**Trypanosoma brucei ubiquitin-activating enzyme E1, putative (Tb927.9.12650) [Tb927.9.12650:mRNA-p1]**

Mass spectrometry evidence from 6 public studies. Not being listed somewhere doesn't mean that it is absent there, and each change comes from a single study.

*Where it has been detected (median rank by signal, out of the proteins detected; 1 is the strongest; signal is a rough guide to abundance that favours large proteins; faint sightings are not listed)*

bloodstream form [#59 of 3900 (1 study)]
cultured cells [#160 of 3700 (4 studies, 48 to 500)]

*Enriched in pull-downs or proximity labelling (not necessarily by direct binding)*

streptavidin pull-downs of biotinylated proteins from Trypanosoma brucei bloodstream-form cells | PABP1-TurboID pull-down vs untagged wild-type control | quantified only in PABP1 bait (n=3)